== BICC1 Isoform of A0A9L0S1V8, BicC family RNA binding protein 1, Equus caballus [A0A3Q2H4F5] ==

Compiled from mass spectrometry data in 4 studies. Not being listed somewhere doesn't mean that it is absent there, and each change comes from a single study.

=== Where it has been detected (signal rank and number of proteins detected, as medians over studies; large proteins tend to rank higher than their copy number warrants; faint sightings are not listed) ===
* endometrium | no. 590 of 2000 (1 study)
* left atrium | no. 1200 of 2800 (2 studies, 940 to 1400)
* left ventricle | no. 1200 of 2700 (1 study)
* right atrium | no. 1600 of 3000 (1 study)
* myofibroblasts | no. 1700 of 3200 (1 study)